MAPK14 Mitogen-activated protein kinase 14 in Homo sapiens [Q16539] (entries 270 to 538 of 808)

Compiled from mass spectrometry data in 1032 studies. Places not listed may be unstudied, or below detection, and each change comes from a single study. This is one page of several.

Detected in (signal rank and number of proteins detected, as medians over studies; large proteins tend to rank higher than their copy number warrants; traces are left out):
- HepG2 cells; #2200 of 6400 (16 studies, middle half 1800 to 2700)
- iPS cells; #2300 of 7100 (2 studies, 2200 to 2400)
- epidermis of skin equivalent; #1700 of 3700 (1 study)
- SNU-C5 cells (Homo sapiens with Escherichia coli); #2700 of 9100 (1 study)
- liver sinusoidal endothelial cells; #2300 of 6800 (1 study)
- monocyte-derived mature dendritic cells; #1700 of 3900 (1 study)
- Ramos cells; #2100 of 5500 (4 studies, 1900 to 2800)
- placenta; #1400 of 2500 (1 study)
- K562 cells; #2200 of 5900 (23 studies, middle half 1900 to 2900)
- liver endothelial cells; #2600 of 8400 (1 study)
- NCI-H929 cells; #2600 of 8500 (1 study)
- HEK293 Flp-In cells; #2600 of 8400 (1 study)
- cardiac organoids; #2000 of 5200 (2 studies, 2000 to 2100)
- mature monocyte-derived dendritic cells (Homo sapiens with human herpesvirus 1); #1700 of 3800 (1 study)
- limbal epithelial stem cells; #1800 of 4100 (1 study)
- pancreatic cancer cell lines; #1700 of 3500 (1 study)
- Huh7 cells; #2400 of 7200 (9 studies, middle half 2200 to 3000)
- pericytes (Homo sapiens with Human immunodeficiency virus 1 with Severe acute respiratory syndrome coronavirus 2); #2300 of 6500 (1 study)
- cerebellum; #1800 of 3900 (1 study)
- ERα-CALUX cells; #1900 of 4700 (1 study)
- HEK293 cells; #2300 of 6800 (35 studies, middle half 1800 to 2800)
- kidney tubulointerstitium; #2300 of 6800 (1 study)
- myotubes; #2000 of 4800 (1 study)
- GP2d cells; #2200 of 6200 (1 study)
- colorectal tumor; #1800 of 4000 (5 studies, 1300 to 3200)
- PNT1A cells; #2100 of 5300 (1 study)
- cultured breast cell line; #2400 of 6900 (1 study)
- endothelial colony forming cells; #2600 of 8300 (1 study)
- Calu-3 cells (Homo sapiens with Severe acute respiratory syndrome coronavirus 2); #2500 of 7400 (4 studies, 2300 to 2800)
- enteroids; #2300 of 6300 (1 study)
- HFF-1 cells; #2000 of 4700 (4 studies, 1400 to 2200)
- WM239A cells; #2400 of 7200 (1 study)
- SW480 cells; #2300 of 6700 (8 studies, middle half 1600 to 3000)
- patient-derived tumoroids; #2300 of 6600 (1 study)
- monocyte-derived mature dendritic cells (Homo sapiens with Human alphaherpesvirus 2); #1800 of 3900 (1 study)
- chronic lymphocytic leukemia cells; #1700 of 3600 (2 studies, 1600 to 1900)
- NCI-H660 cells; #2800 of 9500 (1 study)
- blood outgrowth endothelial cells; #2600 of 8300 (1 study)
- 293T cells; #2100 of 5400 (2 studies, 1900 to 2400)
- SNU-C5 cells; #2600 of 8000 (1 study)
- HCC1937 cells; #1800 of 4100 (1 study)
- Huh7 cells (Homo sapiens with Poliovirus); #1200 of 1800 (1 study)
- SeAx cells; #1700 of 3500 (1 study)
- SD-1 cells; #2200 of 5700 (1 study)
- Huh7 cells (Homo sapiens with Zika virus); #1200 of 1800 (1 study)
- pericytes (Homo sapiens with Severe acute respiratory syndrome coronavirus 2); #2300 of 6500 (1 study)
- imBMEP-A cells; #1700 of 3500 (1 study)
- carotid artery; #1400 of 2200 (1 study)
- HCT116 cells; #2200 of 5700 (29 studies, middle half 2000 to 2800)
- monocyte-derived dendritic cells; #1300 of 2100 (1 study)
- BT-549 cells; #2200 of 5900 (4 studies, 990 to 3000)
- A2780 cells; #2500 of 7300 (3 studies, 2400 to 2600)
- skeletal muscle fibers; #1400 of 2400 (3 studies, 990 to 1500)
- SUP-T1 cells; #1600 of 3100 (1 study)
- UM-UC-3 cells; #1900 of 4100 (2 studies, 1300 to 2500)
- skull; #1900 of 4200 (2 studies, 1800 to 2000)
- cardiac endothelial cells; #2700 of 8400 (1 study)
- LS180 cells; #3100 of 11000 (1 study)
- bone marrow mesenchymal progenitor cells; #1700 of 3500 (1 study)
- BJ-5ta cells; #2400 of 6400 (1 study)
- prostate; #1800 of 3800 (2 studies, 340 to 3300)
- interventricular septum; #2200 of 5400 (1 study)
- lymphoblastoid cells; #1800 of 3600 (2 studies, 1700 to 1800)
- NCI-H1568 cells; #2500 of 7200 (1 study)
- colon organoids; #2200 of 5400 (2 studies, 2100 to 2200)
- left ventricle myocardium; #1600 of 2700 (2 studies, 1300 to 1900)
- BT-20 cells; #2300 of 6000 (2 studies, 1500 to 3100)
- pancreatic β-like cell spheroids; #1400 of 2400 (1 study)
- UPMM2 cells; #1600 of 3000 (1 study)
- RPE1 cells; #2000 of 4600 (3 studies, 1800 to 2400)
- T24 cells; #2600 of 7700 (2 studies, 2200 to 3000)
- dermal microvascular endothelial cells; #2400 of 6700 (2 studies, 2400 to 2500)
- HEK293T cells; #2300 of 5700 (37 studies, middle half 1800 to 3000)
- type 1 skeletal muscle fibers; #1300 of 1900 (1 study)
- Flp-In 293 cells; #2600 of 7700 (1 study)
- OVCAR-3 cells; #2800 of 8700 (2 studies, 2700 to 2900)
- Hep3B2.1-7 cells; #2400 of 6600 (1 study)
- HFFF2 cells; #2500 of 6700 (1 study)
- 1321N1 cells; #3100 of 11000 (1 study)
- BT-474 cells; #2300 of 5800 (4 studies, 990 to 3300)
- frontal cortex; #1800 of 3700 (1 study)
- Ishikawa cells; #2200 of 5400 (2 studies, 2100 to 2300)
- KBM-7 cells; #2600 of 7500 (1 study)
- HUVEC; #2500 of 6500 (5 studies, 1700 to 2800)
- ES-2 cells; #2100 of 4800 (1 study)
- HT-29 cells; #2800 of 8300 (4 studies, 1500 to 3500)
- MCF-7 cells; #2200 of 5200 (24 studies, middle half 1800 to 2400)
- lentoid bodies; #2800 of 8700 (1 study)
- HBEC3-KT cells; #2100 of 4600 (1 study)
- myoblasts; #1800 of 3400 (1 study)
- stratum corneum; #1800 of 3500 (1 study)
- SW620 cells; #2500 of 6700 (4 studies, 1300 to 3000)
- RD cells; #2700 of 7700 (2 studies, 1900 to 3500)
- NCI-H1650 cells; #1800 of 3300 (1 study)
- MM.1S cells; #2500 of 6400 (6 studies, 1300 to 2800)
- HEK293T cells (Homo sapiens with Severe acute respiratory syndrome coronavirus 2); #2200 of 5200 (1 study)
- bone marrow mesenchymal stem cells; #2300 of 5500 (2 studies, 2200 to 2400)
- WaGa cells (Homo sapiens with Merkel cell polyomavirus); #2000 of 4200 (1 study)
- tear fluid; #1700 of 3100 (3 studies, 1100 to 2100)
- MEG-01 cells; #2700 of 7300 (2 studies, 2500 to 2800)
- aortic endothelial cells; #2400 of 6100 (2 studies, 2400 to 2500)
- endometrium; #2000 of 4000 (1 study)
- DU145 cells; #2500 of 6200 (2 studies, 2200 to 2700)
- THP-1 cells (Homo sapiens with Mycobacterium marinum); #1700 of 3100 (1 study)
- T2 cells; #2100 of 4700 (1 study)
- myoblasts (Homo sapiens with Zika virus); #1800 of 3300 (1 study)
- SCaBER cells; #2300 of 5400 (1 study)
- SiHa cells (Homo sapiens with Human papillomavirus type 16); #2000 of 3900 (1 study)
- NCI-H292 cells; #2400 of 6000 (1 study)
- fibroblasts (Homo sapiens with human cytomegalovirus); #2500 of 6600 (1 study)
- KURAMOCHI cells; #2200 of 5100 (1 study)
- melanoma; #2700 of 7300 (3 studies, 2300 to 3600)
- podocytes; #1600 of 2700 (2 studies, 1400 to 1800)
- NCI-H1975 cells; #2800 of 7900 (1 study)
- H1299 cells; #2700 of 7500 (2 studies, 2600 to 2900)
- fibroblasts; #2600 of 6800 (5 studies, 2000 to 3200)
- JeKo-1 cells; #2300 of 5500 (1 study)
- brain microvascular endothelial cells; #2200 of 4900 (5 studies, 2000 to 3000)
- epithelium overlying fibroblastic foci; #1600 of 2500 (1 study)
- Capan-2 cells; #2200 of 4900 (1 study)
- RS4;11 cells; #2400 of 5800 (1 study)
- skin tumor; #2600 of 6500 (1 study)
- jejunal enterocytes; #2500 of 6200 (1 study)
- sperm; #2600 of 6800 (2 studies, 2000 to 3200)
- tumor pericytes; #2400 of 5600 (1 study)
- skin fibroblasts; #2000 of 4100 (7 studies, 1500 to 4900)
- tumor-associated macrophages; #2200 of 4700 (2 studies, 760 to 3600)
- Hs 578T cells; #2400 of 5600 (2 studies, 870 to 3900)
- AsPC-1 cells; #2600 of 6700 (1 study)
- right atrial appendage; #2000 of 3900 (1 study)
- umbilical cord blood; #1500 of 2200 (1 study)
- glioblastoma stem cells; #1900 of 3400 (1 study)
- embryoid bodies; #2700 of 7200 (1 study)
- RPMI-8226 cells; #2500 of 6200 (2 studies, 2500 to 2600)
- jejunal mucosa; #2600 of 6400 (1 study)
- SU-DIPGXIII cells; #1600 of 2600 (1 study)
- thyroid gland; #2100 of 4100 (2 studies, 2000 to 2100)
- OCI-Ly1 cells; #2900 of 7900 (1 study)
- LX-2 cells; #2800 of 7300 (2 studies, 2500 to 3000)
- neural progenitor cells; #2600 of 6500 (4 studies, 660 to 5100)
- SW480 and SW620 cells; #2000 of 3700 (1 study)
- endothelial cells; #2100 of 4300 (1 study)
- CHLA-266 cells; #1700 of 2700 (1 study)
- skull bone marrow; #2100 of 4300 (1 study)
- induced pluripotent stem cells; #2900 of 7700 (14 studies, middle half 2300 to 3300)
- SK-MEL-147 cells; #2900 of 8000 (1 study)
- Merkel cell carcinoma xenograft tumor (Homo sapiens with Mus musculus); #3400 of 11000 (1 study)
- KM12L4a cells; #2500 of 5600 (1 study)
- parietal cortex; #2000 of 3700 (1 study)
- bone marrow mesenchymal stromal cells; #2300 of 4800 (2 studies, 2000 to 2500)
- prostate cancer cells; #3000 of 8400 (2 studies, 1300 to 4700)
- A549 cells (Homo sapiens with Influenza A virus); #2800 of 7300 (2 studies, 2200 to 3400)
- HMEC-1 cells; #1900 of 3300 (1 study)
- olfactory neuroepithelial cells; #1800 of 2900 (1 study)
- HGEK-16 gingival keratinocytes (Homo sapiens with Aggregatibacter actinomycetemcomitans); #1900 of 3300 (1 study)
- colon; #2200 of 4400 (5 studies, 1400 to 2900)
- infrarenal aorta; #1600 of 2300 (1 study)
- KGN cells; #2100 of 4100 (3 studies, 2100 to 2300)
- LNCaP cells; #2600 of 6300 (5 studies, 1400 to 3600)
- jejunal enteroids; #2700 of 6700 (1 study)
- HGEK-16 gingival keratinocytes (Homo sapiens with Aggregatibacter aphrophilus); #1900 of 3300 (1 study)
- MDA-MB-468 cells; #2600 of 6200 (4 studies, 2400 to 2700)
- HPAF-II cells; #2300 of 4900 (1 study)
- Panc 10.05 cells; #2500 of 5500 (1 study)
- Ewing sarcoma cells; #2900 of 7300 (1 study)
- ovarian clear cell carcinoma cells; #2600 of 6100 (1 study)
- Caco-2 cells (Homo sapiens with Severe acute respiratory syndrome coronavirus 2); #2400 of 5100 (4 studies, 1700 to 3200)
- Huh7 cells (Homo sapiens with Severe acute respiratory syndrome coronavirus 2); #2900 of 7600 (1 study)
- A549 cells; #2900 of 7200 (19 studies, middle half 2400 to 3600)
- HFF-1 cells (Homo sapiens with Human betaherpesvirus 5); #2400 of 5100 (1 study)
- OVSAHO cells; #2400 of 5000 (1 study)
- Caki-1 cells; #2000 of 3400 (1 study)
- craniopharyngioma; #2000 of 3600 (1 study)
- astrocytes; #2300 of 4800 (2 studies, 1400 to 3300)
- PEO1 cells; #2700 of 6300 (1 study)
- iPSC-derived retinal pigment epithelium; #3000 of 7600 (1 study)
- cerebral organoids; #2700 of 6100 (7 studies, 1700 to 3200)
- lung; #2400 of 4700 (7 studies, 640 to 4900)
- GAMG cells; #2900 of 7000 (2 studies, 2000 to 3700)
- giant cell tumor of bone cells; #2900 of 7000 (1 study)
- DLD-1 cells; #2200 of 4200 (8 studies, middle half 2000 to 2300)
- epidermis; #1800 of 2600 (1 study)
- H4 cells; #2500 of 5100 (1 study)
- tonsil; #2400 of 5000 (1 study)
- D283 Med cells; #3400 of 9600 (1 study)
- liver; #2400 of 4900 (12 studies, middle half 2100 to 2800)
- pancreatic islets; #2900 of 6900 (1 study)
- induced hepatocytes; #2700 of 5900 (1 study)
- MIA PaCa-2 cells; #2800 of 6500 (6 studies, 2100 to 3800)
- SQ20B cells; #2000 of 3200 (1 study)
- HaCaT cells (Homo sapiens with Human alphaherpesvirus 1); #2700 of 5800 (1 study)
- HCT-15 cells; #2700 of 5900 (2 studies, 2200 to 3200)
- SUM159PT cells; #2600 of 5600 (5 studies, 1700 to 3900)
- tumor; #2800 of 6200 (1 study)
- hepatic stellate cells; #2800 of 6400 (1 study)
- LN-229 cells; #1900 of 2900 (1 study)
- dermal fibroblasts; #2700 of 5800 (7 studies, 1300 to 3300)
- colon goblet cells; #2900 of 6800 (1 study)
- NT2-D1 cells; #2500 of 4800 (1 study)
- MCF7-TR cells; #2000 of 3100 (1 study)
- AC16 cells (Homo sapiens with Severe acute respiratory syndrome coronavirus 2); #2300 of 4400 (1 study)
- H9 embryonic stem cells; #2400 of 4600 (1 study)
- Calu-3 cells; #3100 of 7400 (2 studies, 2500 to 3600)
- coronary artery smooth muscle cells; #2100 of 3600 (2 studies, 2000 to 2300)
- SK-MEL-28 cells; #3700 of 11000 (1 study)
- HGEK-16 gingival keratinocytes (Homo sapiens with Aggregatibacter aphrophilus with Aggregatibacter actinomycetemcomitans); #2100 of 3300 (1 study)
- HT-1080 cells; #2500 of 5000 (5 studies, 1700 to 3500)
- MRC-5 cells; #2400 of 4700 (2 studies, 1600 to 3300)
- ACHN cells; #2100 of 3400 (1 study)
- Caki-2 cells; #2000 of 3300 (1 study)
- TIG-3 cells; #2900 of 6700 (1 study)
- Panc-1 cells; #2900 of 6600 (5 studies, 2100 to 3800)
- MEL202 R625G-DEG cells; #3200 of 7900 (1 study)
- pancreatic stroma; #2600 of 5300 (1 study)
- SK-HEP-1 cells; #2200 of 3600 (1 study)
- hepatocytes; #2500 of 4800 (4 studies, 2400 to 3200)
- mitral valve; #2000 of 3000 (1 study)
- BT40 cells; #2500 of 4600 (1 study)
- CD4+ T cells; #1900 of 2700 (3 studies, 1200 to 2200)
- SK-N-BE(2)-C cells; #2500 of 4700 (1 study)
- OVCAR-8 cells; #2900 of 6300 (2 studies, 2300 to 3500)
- kidney; #2400 of 4200 (4 studies, 810 to 2700)
- exocrine pancreas; #2800 of 5800 (2 studies, 2700 to 2900)
- LNCaP AI cells; #3000 of 6700 (1 study)
- pancreas; #2900 of 6200 (3 studies, 1200 to 3300)
- cardiac fibroblasts; #2300 of 3900 (1 study)
- 22Rv1 cells; #2600 of 5200 (7 studies, 1100 to 5100)
- internal thoracic artery endothelial cells; #2000 of 3000 (1 study)
- stem cell-derived cerebral organoids; #2700 of 5600 (1 study)
- A549-hACE2 cells (Homo sapiens with Severe acute respiratory syndrome coronavirus 2); #3000 of 6700 (1 study)
- kidney cortex; #2900 of 6200 (1 study)
- A549-hACE2 cells; #3000 of 6700 (1 study)
- A431 cells; #3300 of 7900 (3 studies, 1800 to 4400)
- NBL-S cells; #2300 of 3900 (1 study)
- 2-cell embryo; #2900 of 6100 (1 study)
- pluripotent stem cells; #2800 of 5600 (1 study)
- MO3.13 cells; #2100 of 3200 (1 study)
- LS174T cells; #2900 of 6000 (1 study)
- rectal cancer; #2300 of 4000 (1 study)
- iPSC-derived endothelial cells; #3000 of 6700 (1 study)
- bone marrow stromal stem cells; #2300 of 3700 (1 study)
- HGEK-16 gingival keratinocytes; #2100 of 3100 (1 study)
- ChiPS4 cells; #2300 of 3900 (1 study)
- 1BR3-hTERT cells; #3200 of 7400 (1 study)
- EA.hy926 cells; #3300 of 7900 (2 studies, 2400 to 4200)
- HPAC cells; #2900 of 6100 (1 study)
- SW1463 cells; #3500 of 8600 (1 study)
- medulloblastoma; #3300 of 7700 (2 studies, 3000 to 3600)
- urinary bladder; #2600 of 4600 (1 study)
- dermal lymphatic endothelial cells; #2600 of 4600 (1 study)
- A375 cells; #3000 of 6000 (12 studies, middle half 2700 to 3400)
- Huh7 cells (Homo sapiens with SARS coronavirus); #3100 of 6500 (1 study)
- Huh7 cells (Homo sapiens with MERS coronavirus); #3100 of 6900 (1 study)
- SK-N-BE(2) cells; #3100 of 6800 (2 studies, 2700 to 3600)
- embryonic stem cells; #3200 of 7200 (5 studies, 1900 to 4000)
- DKFZ-BT40 cells; #2900 of 5600 (1 study)
- VL-17A cells; #3000 of 6100 (1 study)
- WPMY-1 cells; #2100 of 3100 (1 study)
- Huh7 xenograft tumor (Homo sapiens with Mus musculus); #2500 of 4400 (1 study)
- A1847 cells; #2500 of 4400 (1 study)
- KM12 cells; #2900 of 5500 (2 studies, 2800 to 2900)
- femoral artery; #2300 of 3600 (1 study)
- granulosa cells; #2800 of 5200 (2 studies, 2300 to 3300)
- HFFF2 cells (Homo sapiens with Human betaherpesvirus 5); #3200 of 6800 (1 study)
- BLM cells; #3400 of 7700 (1 study)
- iPSC-derived podocytes; #2300 of 3400 (1 study)
- teratoma; #2300 of 3400 (1 study)
- hESC-derived organoids; #3300 of 7200 (1 study)
- SK-BR-3 cells; #2900 of 5600 (1 study)